# Salmo salar LOC106612658, Phosphatidylinositol transfer protein alpha isoform-like [A0A1S3SYV6]

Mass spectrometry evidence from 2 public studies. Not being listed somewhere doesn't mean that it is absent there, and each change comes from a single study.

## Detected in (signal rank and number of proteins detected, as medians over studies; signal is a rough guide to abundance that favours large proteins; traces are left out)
* skin mucus: rank 340 of 860 (1 study)
* pituitary gland: rank 3500 of 9400 (1 study)
* optic tectum: rank 5500 of 9400 (1 study)